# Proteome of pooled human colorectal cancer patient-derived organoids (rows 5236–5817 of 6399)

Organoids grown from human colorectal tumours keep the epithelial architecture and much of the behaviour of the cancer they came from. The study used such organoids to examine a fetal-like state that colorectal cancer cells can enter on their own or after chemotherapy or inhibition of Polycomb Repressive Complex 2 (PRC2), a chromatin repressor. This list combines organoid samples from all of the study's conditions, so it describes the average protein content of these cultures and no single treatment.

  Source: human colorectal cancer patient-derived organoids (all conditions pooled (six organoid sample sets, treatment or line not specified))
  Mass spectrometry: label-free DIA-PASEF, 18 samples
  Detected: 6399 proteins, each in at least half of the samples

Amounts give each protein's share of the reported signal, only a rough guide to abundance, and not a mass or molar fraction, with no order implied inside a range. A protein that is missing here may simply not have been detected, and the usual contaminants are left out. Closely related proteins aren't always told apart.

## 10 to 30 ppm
  ABCC10 [Q5T3U5]
  ABCD1 [P33897]
  ABCG2 [Q9UNQ0]
  ABHD17C [Q6PCB6]
  ABITRAM [Q9NX38]
  ACAD11 [Q709F0]
  ACOT2 [P49753]
  ACOX3 [O15254]
  ACP6 [Q9NPH0]
  ACSM3 [Q53FZ2]
  ADAM17 [P78536]
  ADCK1 [Q86TW2]
  ADSS1 [Q8N142]
  AFAP1L2 [Q8N4X5]
  AFG2B [Q9BVQ7]
  ALG13 [Q9NP73]
  AMBRA1 [Q9C0C7]
  AMN1 [Q8IY45]
  ANGEL1 [Q9UNK9]
  ANGEL2 [Q5VTE6]
  ANKRD27 [Q96NW4]
  ANKS6 [Q68DC2]
  AP3M2 [P53677]
  AP5B1 [Q2VPB7]
  AP5Z1 [O43299]
  APBB2 [Q92870]
  ARB2A [Q8WUF8]
  ARHGEF10 [O15013]
  ARID5B [Q14865]
  ARL14EP [Q8N8R7]
  ARRB2 [P32121]
  ARSD [P51689]
  ARSL [P51690]
  ASDURF [L0R819]
  ATP11A [P98196]
  ATP13A3 [Q9H7F0]
  AURKA [O14965]
  B3GALT5 [Q9Y2C3]
  B3GLCT [Q6Y288]
  B4GALT5 [O43286]
  B4GALT7 [Q9UBV7]
  B4GAT1 [O43505]
  BAD [Q92934]
  BAZ2A [Q9UIF9]
  BBX [Q8WY36]
  BCAS3 [Q9H6U6]
  BCL10 [O95999]
  BDH2 [Q9BUT1]
  BIN3 [Q9NQY0]
  BLM [P54132]
  BLTP3B [A0JNW5]
  BMP2K [Q9NSY1]
  BMPER [Q8N8U9]
  BORCS6 [Q96GS4]
  BORCS7 [Q96B45]
  BRAF [P15056]
  BRD1 [O95696]
  BRD8 [Q9H0E9]
  BRD9 [Q9H8M2]
  C19orf53 [Q9UNZ5]
  C2CD5 [Q86YS7]
  C6orf132 [Q5T0Z8]
  C6orf89 [Q6UWU4]
  C8orf33 [Q9H7E9]
  CA8 [P35219]
  CADM4 [Q8NFZ8]
  CAP2 [P40123]
  CAPN7 [Q9Y6W3]
  CASP4 [P49662]
  CASTOR2 [A6NHX0]
  CBX4 [O00257]
  CBX8 [Q9HC52]
  CCDC137 [Q6PK04]
  CCDC59 [Q9P031]
  CCDC9B [Q6ZUT6]
  CCNB2 [O95067]
  CCNL2 [Q96S94]
  CCNT2 [O60583]
  CDAN1 [Q8IWY9]
  CDC20 [Q12834]
  CDK13 [Q14004]
  CDS1 [Q92903]
  CEACAM1 [P13688]
  CEACAM6 [P40199]
  CENPH [Q9H3R5]
  CEP131 [Q9UPN4]
  CEP41 [Q9BYV8]
  CETN3 [O15182]
  CFAP36 [Q96G28]
  CHAF1A [Q13111]
  CHD3 [Q12873]
  CHEK2 [O96017]
  CHPF [Q8IZ52]
  CHUK [O15111]
  CLDN4 [O14493]
  CLEC16A [Q2KHT3]
  CLIC3 [O95833]
  CLRN3 [Q8NCR9]
  CLSTN1 [O94985]
  CNOT4 [O95628]
  COMMD1 [Q8N668]
  COMMD10 [Q9Y6G5]
  COQ3 [Q9NZJ6]
  CPS1 [P31327]
  CPTP [Q5TA50]
  CRACR2A [Q9BSW2]
  CRACR2B [Q8N4Y2]
  CRBN [Q96SW2]
  CREBBP [Q92793]
  CRELD1 [Q96HD1]
  CRTC1 [Q6UUV9]
  CRYBG2 [Q8N1P7]
  CTH [P32929]
  CTTNBP2NL [Q9P2B4]
  CUL7 [Q14999]
  CWC25 [Q9NXE8]
  CXXC1 [Q9P0U4]
  CYP4F2 [P78329]
  DAAM1 [Q9Y4D1]
  DAB2 [P98082]
  DCAF5 [Q96JK2]
  DCBLD2 [Q96PD2]
  DCP1B [Q8IZD4]
  DCUN1D3 [Q8IWE4]
  DDC [P20711]
  DIPK2A [Q8NDZ4]
  DLGAP5 [Q15398]
  DMXL1 [Q9Y485]
  DOK1 [Q99704]
  DPH6 [Q7L8W6]
  DPY30 [Q9C005]
  DUS2 [Q9NX74]
  DVL1 [O14640]
  DYRK1A [Q13627]
  EFCAB14 [O75071]
  ELL [P55199]
  ENTPD2 [Q9Y5L3]
  EPB41L3 [Q9Y2J2]
  EPG5 [Q9HCE0]
  ERAP2 [Q6P179]
  ERBB3 [P21860]
  ERCC1 [P07992]
  ERCC6 [Q03468]
  ERI1 [Q8IV48]
  ESRP2 [Q9H6T0]
  EYA3 [Q99504]
  F8A1 [P23610]
  FAM120B [Q96EK7]
  FAM120C [Q9NX05]
  FAM210B [Q96KR6]
  FAM241A [Q8N8J7]
  FAM83B [Q5T0W9]
  FAM83D [Q9H4H8]
  FBLIM1 [Q8WUP2]
  FBXL8 [Q96CD0]
  FBXW2 [Q9UKT8]
  FCHSD1 [Q86WN1]
  FDX1 [P10109]
  FDX2 [Q6P4F2]
  FGD3 [Q5JSP0]
  FHIP2B [Q86V87]
  FHIT [P49789]
  FKBP14 [Q9NWM8]
  FKBP7 [Q9Y680]
  FLVCR1 [Q9Y5Y0]
  FMNL3 [Q8IVF7]
  FNBP1 [Q96RU3]
  FOSL2 [P15408]
  FOXA1 [P55317]
  FOXA2 [Q9Y261]
  FPGS [Q05932]
  FRK [P42685]
  FRMD5 [Q7Z6J6]
  FUT3 [P21217]
  FZD6 [O60353]
  GALC [P54803]
  GATA6 [Q92908]
  GATAD1 [Q8WUU5]
  GATB [O75879]
  GCSH [P23434]
  GDAP1 [Q8TB36]
  GDE1 [Q9NZC3]
  GFER [P55789]
  GIGYF1 [O75420]
  GINS1 [Q14691]
  GINS2 [Q9Y248]
  GK [P32189]
  GLIPR2 [Q9H4G4]
  GMIP [Q9P107]
  GOLGA1 [Q92805]
  GOLPH3 [Q9H4A6]
  GPATCH4 [Q5T3I0]
  GPX8 [Q8TED1]
  GRAMD2B [Q96HH9]
  GRB10 [Q13322]
  GRB14 [Q14449]
  GTF2H3 [Q13889]
  HAUS2 [Q9NVX0]
  HAUS3 [Q68CZ6]
  HAUS7 [Q99871]
  HDAC4 [P56524]
  HDDC3 [Q8N4P3]
  HEATR6 [Q6AI08]
  HELLS [Q9NRZ9]
  HELZ2 [Q9BYK8]
  HIRA [P54198]
  HLA-H [P01893]
  HMBOX1 [Q6NT76]
  HOMEZ [Q8IX15]
  HPS3 [Q969F9]
  HPS5 [Q9UPZ3]
  HPS6 [Q86YV9]
  HTRA1 [Q92743]
  HUS1 [O60921]
  IER3IP1 [Q9Y5U9]
  IFITM3 [Q01628]
  IFNGR1 [P15260]
  IFT70B [Q8N4P2]
  IKBKG [Q9Y6K9]
  IL18 [Q14116]
  IL1RN [P18510]
  ING1 [Q9UK53]
  INO80 [Q9ULG1]
  INPP5F [Q9Y2H2]
  INSR [P06213]
  IQSEC2 [Q5JU85]
  IRAK4 [Q9NWZ3]
  IREB2 [P48200]
  IRS2 [Q9Y4H2]
  ITFG2 [Q969R8]
  ITLN2 [Q8WWU7]
  ITPKC [Q96DU7]
  ITPRIP [Q8IWB1]
  ITSN1 [Q15811]
  IVNS1ABP [Q9Y6Y0]
  KANK1 [Q14678]
  KBTBD11 [O94819]
  KBTBD6/KBTBD7 [Q86V97]
  KDELR2 [P33947]
  KDM2A [Q9Y2K7]
  KDM5A [P29375]
  KHDRBS3 [O75525]
  KITLG [P21583]
  KLHL22 [Q53GT1]
  KLHL36 [Q8N4N3]
  KMT2B [Q9UMN6]
  KMT2D [O14686]
  KNOP1 [Q1ED39]
  LCOR [Q96JN0]
  LDLRAP1 [Q5SW96]
  LIG4 [P49917]
  LOXL2 [Q9Y4K0]
  LRCH4 [O75427]
  LRIF1 [Q5T3J3]
  LSM6 [P62312]
  MAB21L4 [Q08AI8]
  MADD [Q8WXG6]
  MAGI1 [Q96QZ7]
  MALSU1 [Q96EH3]
  MAN2A2 [P49641]
  MAN2B2 [Q9Y2E5]
  MANEA [Q5SRI9]
  MAP3K21 [Q5TCX8]
  MAP4K4 [O95819]
  MAP7D3 [Q8IWC1]
  MAPKAP1 [Q9BPZ7]
  MASTL [Q96GX5]
  MAX [P61244]
  MAZ [P56270]
  MCF2L [O15068]
  MCUB [Q9NWR8]
  MED13 [Q9UHV7]
  MED29 [Q9NX70]
  MELTF [P08582]
  MEN1 [O00255]
  MEST [Q5EB52]
  METTL26 [Q96S19]
  MFSD6 [Q6ZSS7]
  MGAT1 [P26572]
  MICAL1 [Q8TDZ2]
  MID1 [O15344]
  MINDY2 [Q8NBR6]
  MIS12 [Q9H081]
  MLH1 [P40692]
  MMP15 [P51511]
  MNX1 [P50219]
  MORC2 [Q9Y6X9]
  MORF4L2 [Q15014]
  MOSPD1 [Q9UJG1]
  MRS2 [Q9HD23]
  MTARC1 [Q5VT66]
  MTARC2 [Q969Z3]
  MTG2 [Q9H4K7]
  MTHFR [P42898]
  MTMR12 [Q9C0I1]
  MTMR2 [Q13614]
  MTMR9 [Q96QG7]
  MTRF1L [Q9UGC7]
  MTRR [Q9UBK8]
  MYD88 [Q99836]
  MYEF2 [Q9P2K5]
  MYO10 [Q9HD67]
  MYO15B [Q96JP2]
  MYO9A [B2RTY4]
  NCAPD3 [P42695]
  NCBP2 [P52298]
  NCOA2 [Q15596]
  NCOA3 [Q9Y6Q9]
  NDC80 [O14777]
  NECTIN1 [Q15223]
  NEPRO [Q6NW34]
  NEURL4 [Q96JN8]
  NFAT5 [O94916]
  NFIB [O00712]
  NFKBIB [Q15653]
  NLRX1 [Q86UT6]
  NMI [Q13287]
  NOL4L [Q96MY1]
  NOTCH1 [P46531]
  NPHP4 [O75161]
  NR2C2AP [Q86WQ0]
  NR2F1/NR2F2 [P10589]
  NSD3 [Q9BZ95]
  NSMCE1 [Q8WV22]
  NSMCE4A [Q9NXX6]
  NSUN6 [Q8TEA1]
  NUDT3 [O95989]
  NUDT8 [Q8WV74]
  NVL [O15381]
  OGFOD1 [Q8N543]
  OGFOD3 [Q6PK18]
  OPTN [Q96CV9]
  P4HTM [Q9NXG6]
  PADI1 [Q9ULC6]
  PAN2 [Q504Q3]
  PAPOLG [Q9BWT3]
  PARP16 [Q8N5Y8]
  PARP9 [Q8IXQ6]
  PASK [Q96RG2]
  PATZ1 [Q9HBE1]
  PCDH1 [Q08174]
  PCMTD1 [Q96MG8]
  PCNT [O95613]
  PDE8B [O95263]
  PDK1 [Q15118]
  PEG10 [Q86TG7]
  PEX11G [Q96HA9]
  PGAP1 [Q75T13]
  PHF10 [Q8WUB8]
  PHF8 [Q9UPP1]
  PHYH [O14832]
  PI4KA [P42356]
  PIAS1 [O75925]
  PIGA [P37287]
  PIGN [O95427]
  PIGQ [Q9BRB3]
  PIGX [Q8TBF5]
  PIK3AP1 [Q6ZUJ8]
  PIK3R2 [O00459]
  PIKFYVE [Q9Y2I7]
  PINX1 [Q96BK5]
  PIP4P1 [Q86T03]
  PLA2G4A [P47712]
  PLAUR [Q03405]
  PLCD1 [P51178]
  PLD2 [O14939]
  PLEKHM1 [Q9Y4G2]
  PLK1 [P53350]
  PNKD [Q8N490]
  PNPLA2 [Q96AD5]
  PNPLA8 [Q9NP80]
  POLE2 [P56282]
  POLR2I [P36954]
  POMGNT1 [Q8WZA1]
  POMT1 [Q9Y6A1]
  PON3 [Q15166]
  POT1 [Q9NUX5]
  PPIP5K1 [Q6PFW1]
  PPM1F [P49593]
  PPTC7 [Q8NI37]
  PRMT9 [Q6P2P2]
  PROM2 [Q8N271]
  PTCD2 [Q8WV60]
  PTP4A2 [Q12974]
  PTPRJ [Q12913]
  PXDNL [A1KZ92]
  Q6ZSR9 (Uncharacterized protein FLJ45252)
  QRSL1 [Q9H0R6]
  R3HDM1 [Q15032]
  RAB17 [Q9H0T7]
  RAB20 [Q9NX57]
  RAB24 [Q969Q5]
  RABEP2 [Q9H5N1]
  RAC3 [P60763]
  RAD17 [O75943]
  RAI1 [Q7Z5J4]
  RALGPS2 [Q86X27]
  RANBP17 [Q9H2T7]
  RAPGEF6 [Q8TEU7]
  RASAL1 [O95294]
  RASAL2 [Q9UJF2]
  RBFOX2 [O43251]
  RBM45 [Q8IUH3]
  RBM6 [P78332]
  RC3H1 [Q5TC82]
  RCCD1 [A6NED2]
  RCOR2 [Q8IZ40]
  REEP3 [Q6NUK4]
  REEP6 [Q96HR9]
  RFX5 [P48382]
  RHOB [P62745]
  RHOF [Q9HBH0]
  RIC1 [Q4ADV7]
  RILPL1 [Q5EBL4]
  RINT1 [Q6NUQ1]
  RIOK3 [O14730]
  RIPK2 [O43353]
  RLIG1 [Q8N999]
  RMI2 [Q96E14]
  RNASEL [Q05823]
  RNF214 [Q8ND24]
  ROR1 [Q01973]
  RPP25 [Q9BUL9]
  RREB1 [Q92766]
  RRP36 [Q96EU6]
  RSBN1L [Q6PCB5]
  RTN4IP1 [Q8WWV3]
  RUNX3 [Q13761]
  SAP30BP [Q9UHR5]
  SAV1 [Q9H4B6]
  SDR16C5 [Q8N3Y7]
  SELENOS [Q9BQE4]
  SELENOW [P63302]
  SEMA3C [Q99985]
  SEMA4B [Q9NPR2]
  SERAC1 [Q96JX3]
  SETD2 [Q9BYW2]
  SETX [Q7Z333]
  SGK3 [Q96BR1]
  SH2B1 [Q9NRF2]
  SH3D19 [Q5HYK7]
  SHB [Q15464]
  SHKBP1 [Q8TBC3]
  SHROOM3 [Q8TF72]
  SIK3 [Q9Y2K2]
  SIRT1 [Q96EB6]
  SKA3 [Q8IX90]
  SLC12A4 [Q9UP95]
  SLC29A2 [Q14542]
  SLC30A6 [Q6NXT4]
  SLC31A1 [O15431]
  SLC35B3 [Q9H1N7]
  SLC35D2 [Q76EJ3]
  SLC37A4 [O43826]
  SLC41A3 [Q96GZ6]
  SLC6A6 [P31641]
  SMAD1 [Q15797]
  SMAP2 [Q8WU79]
  SMARCAL1 [Q9NZC9]
  SMARCB1 [Q12824]
  SMARCD1 [Q96GM5]
  SMG5 [Q9UPR3]
  SMN1 [Q16637]
  SMPDL3B [Q92485]
  SMTN [P53814]
  SNUPN [O95149]
  SNX15 [Q9NRS6]
  SNX17 [Q15036]
  SNX30 [Q5VWJ9]
  SPAG1 [Q07617]
  SPAST [Q9UBP0]
  SPG11 [Q96JI7]
  SPHK2 [Q9NRA0]
  SPPL2B [Q8TCT7]
  SRGAP1 [Q7Z6B7]
  SS18L1 [O75177]
  ST7 [Q9NRC1]
  STEAP3 [Q658P3]
  STIM2 [Q9P246]
  SUDS3 [Q9H7L9]
  SURF2 [Q15527]
  SYTL1 [Q8IYJ3]
  SYTL4 [Q96C24]
  TACC3 [Q9Y6A5]
  TAF12 [Q16514]
  TAF5L [O75529]
  TAMM41 [Q96BW9]
  TASOR2 [Q5VWN6]
  TBC1D13 [Q9NVG8]
  TBC1D17 [Q9HA65]
  TBC1D22A [Q8WUA7]
  TBCEL [Q5QJ74]
  TCF7L2 [Q9NQB0]
  TCN1 [P20061]
  TCTN3 [Q6NUS6]
  TFAP4 [Q01664]
  TIMELESS [Q9UNS1]
  TLE4 [Q04727]
  TM9SF1 [O15321]
  TMCO4 [Q5TGY1]
  TMEM131 [Q92545]
  TMEM132A [Q24JP5]
  TMEM135 [Q86UB9]
  TMEM38B [Q9NVV0]
  TMEM63B [Q5T3F8]
  TMEM68 [Q96MH6]
  TMOD2 [Q9NZR1]
  TMPRSS2 [O15393]
  TNFAIP8 [O95379]
  TNRC6B [Q9UPQ9]
  TOE1 [Q96GM8]
  TOP3A [Q13472]
  TPPP3 [Q9BW30]
  TRAF4 [Q9BUZ4]
  TRAFD1 [O14545]
  TRAPPC12 [Q8WVT3]
  TRERF1 [Q96PN7]
  TRIM14 [Q14142]
  TRIM38 [O00635]
  TRIM5 [Q9C035]
  TRPC4AP [Q8TEL6]
  TSKU [Q8WUA8]
  TSPAN15 [O95858]
  TTC12 [Q9H892]
  TTC33 [Q6PID6]
  TTF2 [Q9UNY4]
  TTPA [P49638]
  TUBGCP5 [Q96RT8]
  TUFT1 [Q9NNX1]
  TXNDC15 [Q96J42]
  TYW3 [Q6IPR3]
  UBE2J1 [Q9Y385]
  UBE3B [Q7Z3V4]
  UBN2 [Q6ZU65]
  UGGT2 [Q9NYU1]
  UGT1A1 [P22309]
  UIMC1 [Q96RL1]
  UNC13B [O14795]
  USF2 [Q15853]
  USH1C [Q9Y6N9]
  USP12 [O75317]
  USP13 [Q92995]
  USP27X [A6NNY8]
  USP54 [Q70EL1]
  USP6NL [Q92738]
  VANGL1 [Q8TAA9]
  VEZT [Q9HBM0]
  VPS54 [Q9P1Q0]
  VPS72 [Q15906]
  VWA2 [Q5GFL6]
  WDR62 [O43379]
  WDR91 [A4D1P6]
  WIPF2 [Q8TF74]
  WNT11 [O96014]
  WRAP73 [Q9P2S5]
  WRN [Q14191]
  WWC3 [Q9ULE0]
  WWP2 [O00308]
  YBX2 [Q9Y2T7]
  YDJC [A8MPS7]
  YEATS2 [Q9ULM3]
  ZBTB40 [Q9NUA8]
  ZBTB7B [O15156]
  ZC3H7A [Q8IWR0]
  ZCCHC3 [Q9NUD5]
  ZDHHC13 [Q8IUH4]
  ZDHHC20 [Q5W0Z9]
  ZDHHC4 [Q9NPG8]
  ZFTRAF1 [P0DTL6]
  ZMYND11 [Q15326]
  ZNF121 [P58317]
  ZNF146 [Q15072]
  ZNF217 [O75362]
  ZNF22 [P17026]
  ZNF280D [Q6N043]
  ZNF281 [Q9Y2X9]
  ZNF462 [Q96JM2]
  ZNF592 [Q92610]
  ZNF644 [Q9H582]
  ZNF740 [Q8NDX6]
  ZNF830 [Q96NB3]
  ZNFX1 [Q9P2E3]